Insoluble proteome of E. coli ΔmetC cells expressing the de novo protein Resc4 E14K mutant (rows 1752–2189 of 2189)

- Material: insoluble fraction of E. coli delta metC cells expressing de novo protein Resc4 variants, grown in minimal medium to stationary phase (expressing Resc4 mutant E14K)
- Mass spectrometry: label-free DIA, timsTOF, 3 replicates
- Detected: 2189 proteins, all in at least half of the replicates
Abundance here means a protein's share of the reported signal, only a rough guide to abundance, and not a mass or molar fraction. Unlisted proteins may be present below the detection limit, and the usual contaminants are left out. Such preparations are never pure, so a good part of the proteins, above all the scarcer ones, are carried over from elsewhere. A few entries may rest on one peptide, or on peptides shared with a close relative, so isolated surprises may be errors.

gene,amount (ppm),found in
moeB,26,3/3
ydjF,26,3/3
hdfR,26,3/3
truA,26,3/3
rssA,26,3/3
yrfF,26,3/3
ttcA,26,3/3
mngR,26,3/3
hemH,26,3/3
fes,25,3/3
yciW,25,3/3
fimF,25,2/3
nlpE,25,3/3
macB,25,3/3
lpxL,25,3/3
ycaK,25,3/3
yqeF,25,3/3
bcsG,25,3/3
epmA,25,3/3
torR,25,3/3
phoR,25,3/3
gadB,25,2/3
cohE,25,3/3
creB,25,3/3
manZ,25,3/3
yiaG,24,3/3
idi,24,3/3
glcG,24,3/3
dinJ,24,3/3
tar,24,2/3
treC,24,3/3
zapC,24,2/3
pspF,24,3/3
yejA,24,3/3
uspC,24,3/3
yobH,24,3/3
rnd,24,3/3
exoX,24,3/3
yebG,24,3/3
atl,24,3/3
yqjI,24,3/3
yjjG,24,3/3
envZ,24,3/3
yfdX,23,3/3
pbpG,23,3/3
ynfL,23,3/3
ypfG,23,3/3
sbcB,23,3/3
bsmA,23,2/3
slmA,23,3/3
yhcN,23,3/3
cspB,23,3/3
kefC,23,3/3
ygbI,23,3/3
maa,23,3/3
tatD,23,3/3
yfjD,23,3/3
chiA,23,3/3
folC,22,3/3
gcvR,22,3/3
mrdB,22,2/3
pqiC,22,3/3
ddpA,22,3/3
rffG,22,3/3
uidR,22,3/3
pqqU,22,3/3
menC,22,3/3
zapE,22,3/3
relE,22,3/3
ygaP,22,3/3
ybdK,22,3/3
pdeN,22,3/3
lsrF,22,3/3
fdhD,22,3/3
sgcA,21,2/3
cueR,21,3/3
tusC,21,3/3
yiaJ,21,3/3
nth,21,3/3
qseC,21,3/3
priC,21,3/3
rhtC,21,3/3
tdcE,21,3/3
malQ,21,3/3
eutB,21,3/3
mqsR,21,2/3
ydeI,21,2/3
dbpA,21,3/3
yigZ,21,3/3
ynjE,21,3/3
rimK,21,3/3
fadB,21,3/3
hemF,21,3/3
lpxT,20,2/3
syd,20,3/3
flgH,20,3/3
fadJ,20,3/3
arnB,20,3/3
hemD,20,3/3
ravA,20,3/3
efeB,20,3/3
aldB,20,3/3
nhoA,20,3/3
pldB,20,3/3
yafS,20,3/3
nrdD,20,3/3
ycjF,20,3/3
kduD,20,3/3
ftsQ,20,2/3
ydcR,20,2/3
yjbD,20,3/3
yicS,20,2/3
lrhA,20,2/3
tauA,20,3/3
patZ,20,3/3
ubiX,20,3/3
dnaG,20,3/3
fimH,20,2/3
lnt,19,3/3
yliI,19,2/3
rspR,19,3/3
smrA,19,3/3
oppC,19,3/3
mutL,19,3/3
glpA,19,3/3
nudK,19,3/3
yeaR,19,2/3
dusB,19,3/3
waaG,19,3/3
aroF,19,2/3
ydcH,19,2/3
rimI,19,3/3
wecB,19,3/3
ygaC,19,3/3
sdiA,19,3/3
priA,19,3/3
ylaC,18,2/3
bcsB,18,2/3
rppH,18,3/3
betI,18,3/3
yehS,18,3/3
acrR,18,3/3
amyA,18,3/3
mdaB,18,3/3
relA,18,3/3
bluR,18,2/3
lacY,18,2/3
waaU,18,3/3
glnP,18,3/3
gudD,18,3/3
glsA1,18,2/3
glnD,18,3/3
dnaE,18,2/3
bioD2,18,3/3
nanK,18,3/3
fsaA,18,3/3
rseP,18,2/3
eptA,18,3/3
nupC,18,3/3
yeiE,18,3/3
dgcJ,18,3/3
cheY,18,3/3
helD,18,3/3
ygjR,17,3/3
agaB,17,2/3
insA9/insA1/insA5/…,17,3/3
hslR,17,3/3
iap,17,2/3
yfhG,17,3/3
hha,17,3/3
bioF,17,3/3
pptA,17,3/3
yqjK,17,2/3
ydbL,17,2/3
uacR,17,2/3
ydiE,17,2/3
waaQ,17,3/3
murQ,17,3/3
bioH,17,2/3
clsB,17,3/3
rluE,17,3/3
yegS,17,2/3
fdnG,17,2/3
narX,17,3/3
tfaE,16,3/3
cyaA,16,2/3
fadA,16,3/3
pdeR,16,2/3
ycfL,16,3/3
cobU,16,3/3
pabB,16,3/3
ydbK,16,3/3
arnC,16,3/3
mutH,16,3/3
pgpC,16,3/3
ybjX,16,2/3
rlhA,16,3/3
nei,16,3/3
ybhL,16,2/3
yegR,16,2/3
gntK,15,3/3
ftsL,15,3/3
yhaK,15,3/3
lsrR,15,3/3
ycgJ,15,3/3
yjjA,15,3/3
recD,15,3/3
csrD,15,3/3
hcp,15,2/3
ynfF,15,2/3
betT,15,3/3
ymjA,15,3/3
hypE,15,2/3
csgD,15,2/3
fucU,15,3/3
xylF,15,2/3
ftsK,15,2/3
rnk,15,3/3
ratA,14,3/3
ydjY,14,3/3
nirB,14,3/3
lpxK,14,2/3
mutM,14,3/3
glpT,14,3/3
dxr,14,3/3
yggT,14,3/3
pdeK,14,3/3
rssB,14,3/3
rbbA,14,3/3
yddH,14,3/3
elyC,14,3/3
aaaT,14,3/3
yccS,14,3/3
dmsD,14,3/3
betB,14,3/3
ygiS,14,3/3
araF,13,2/3
yfeC,13,3/3
rpoS,13,3/3
ygfF,13,3/3
uxaC,13,3/3
wza,13,2/3
wecF,13,3/3
astA,13,3/3
mpaA,13,3/3
ykfB,13,3/3
yecE,13,3/3
gadA,13,2/3
kdpD,13,3/3
pdeL,13,3/3
zntA,13,3/3
fadH,13,2/3
tyrA,13,2/3
uvrC,13,3/3
nrdE,13,2/3
sad,13,3/3
yidQ,13,3/3
dgcP,13,2/3
livM,12,3/3
waaP,12,3/3
patA,12,2/3
hycI,12,3/3
ispU,12,3/3
gppA,12,2/3
baeS,12,3/3
ugpC,12,3/3
maoP,12,2/3
waaY,12,3/3
hemN,12,3/3
xylB,12,3/3
edd,12,2/3
galS,12,3/3
cecR,12,2/3
yjbG,12,2/3
uhpB,12,2/3
tusD,12,3/3
aaeR,12,2/3
yieE,12,2/3
fecA,12,3/3
hyi,12,3/3
paeA,12,3/3
cusS,12,3/3
potB,12,2/3
yheV,11,3/3
yaeQ,11,2/3
amiB,11,3/3
dam,11,2/3
ompW,11,2/3
kup,11,3/3
hsdS,11,3/3
xapR,11,2/3
bcsC,11,2/3
nudI,11,2/3
rsmF,11,2/3
dnaQ,11,3/3
queD,11,3/3
rnlB,11,2/3
nanY,11,3/3
agaV,11,3/3
pyrE,11,3/3
lysP,11,3/3
fdnH,11,3/3
dosC,11,3/3
barA,11,3/3
glpB,11,2/3
ptrB,11,3/3
ampE,11,3/3
ynbE,10,3/3
chbG,10,3/3
nhaR,10,3/3
artQ,10,2/3
cheW,10,2/3
yheU,10,2/3
yjfP,10,2/3
waaC,10,3/3
basS,10,2/3
yhjD,10,3/3
waaB,9.9,3/3
lpxH,9.9,3/3
fadD,9.8,3/3
fecB,9.8,2/3
glaH,9.7,3/3
ycjW,9.7,3/3
feoA,9.4,2/3
ftsB,9.3,2/3
yqjE,9.3,3/3
mdtB,9.2,3/3
ubiB,9.2,3/3
yfeW,9.1,3/3
rlmD,9.1,2/3
dmlA,9,2/3
chbB,9,3/3
dmsA,8.9,2/3
rihA,8.9,2/3
aidB,8.9,2/3
prpD,8.8,2/3
hybE,8.8,2/3
gluQ,8.8,3/3
sbcC,8.8,2/3
glnE,8.8,2/3
selU,8.7,3/3
glpE,8.6,2/3
insC1/insC2/insC3/…,8.6,2/3
yjjU,8.6,2/3
arnT,8.5,3/3
cmoM,8.4,2/3
nanA,8.4,2/3
ytfR,8.3,2/3
yfiC,8.3,3/3
ygfA,8.3,3/3
insE1/insE2/insE3/…,8.2,3/3
yqiB,8.2,3/3
birA,8.2,3/3
aceK,8.2,3/3
yejG,8.1,2/3
mcrB,8,2/3
acpS,7.9,2/3
mcbR,7.8,2/3
mscM,7.8,3/3
dinD,7.8,3/3
yrfG,7.6,2/3
topB,7.6,3/3
yniB,7.5,2/3
ybcL,7.3,2/3
yggR,7.3,2/3
rffH,7.3,2/3
xdhB,7.2,2/3
bglB,7.2,2/3
btuF,7.2,3/3
menF,7.2,3/3
sbcD,7.2,2/3
ccmH,7.2,2/3
glpC,7.2,3/3
ymcF,7.1,2/3
folB,7.1,2/3
yedI,7,2/3
holA,7,2/3
mdtE,6.9,2/3
garL,6.8,3/3
nudB,6.7,3/3
dpiA,6.7,3/3
ccmA,6.6,2/3
fliG,6.6,2/3
psuG,6.6,3/3
recF,6.6,3/3
ilvY,6.6,2/3
yahD,6.5,3/3
dauA,6.4,2/3
ldcC,6.4,2/3
ycjX,6.4,2/3
yeaH,6.4,2/3
waaO,6.3,3/3
ydhS,6.3,2/3
ybjL,6.3,2/3
hemW,6.3,3/3
chbA,6.3,3/3
flhD,6.2,2/3
yqhC,6.1,2/3
menA,5.9,2/3
dsbE,5.9,3/3
ybaQ,5.9,2/3
yphC,5.9,2/3
radD,5.8,3/3
yafQ,5.8,2/3
yqeA,5.7,2/3
yneJ,5.6,2/3
eptB,5.6,2/3
ade,5.5,2/3
ybaP,5.4,2/3
yjaH,5.4,3/3
opgE,5.4,2/3
phnO,5.1,2/3
garK,5,2/3
yjcO,4.9,2/3
smg,4.8,3/3
otnI,4.8,2/3
hprS,4.8,2/3
ygdG,4.7,2/3
lsrB,4.7,2/3
patD,4.5,2/3
alkA,4.3,2/3
gadC,4.3,3/3
dgcZ,4,2/3
rutR,4,2/3
ascG,3.7,2/3
ydcJ,3.7,2/3
ypdF,3.5,2/3
recX,3.5,2/3
pgrR,3.4,2/3
ybdR,3.4,2/3
clsC,3.3,3/3
hybA,2.9,2/3
yeiQ,2.9,2/3
mliC,2.8,2/3
flgM,2.3,2/3
zraP,2,2/3
ygcP,1.8,2/3
yodC,1.7,2/3